## ACIP1 (Ankyrin repeat 30A-like protein (DUF662)) in Arabidopsis thaliana [Q8RXZ8]

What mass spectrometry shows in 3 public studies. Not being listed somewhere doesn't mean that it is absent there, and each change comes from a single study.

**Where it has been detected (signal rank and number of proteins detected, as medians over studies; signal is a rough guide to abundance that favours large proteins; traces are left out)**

- seed | #3700 of 7800 (1 study)

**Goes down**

- whole Arabidopsis thaliana plants; var1-1 mutant vs wild type, under cold stress at 12 °C: 2.2-fold (n=3)

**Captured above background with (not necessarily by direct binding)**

- streptavidin pull-downs from 7-day-old Arabidopsis thaliana seedlings expressing TurboID-Venus-ROP6 vs streptavidin pull-downs from 7-day-old Arabidopsis thaliana seedlings expressing TurboID-YFP; TurboID-ROP6 pull-down vs TurboID-YFP alone, both mock-treated: 4.1-fold (n=3)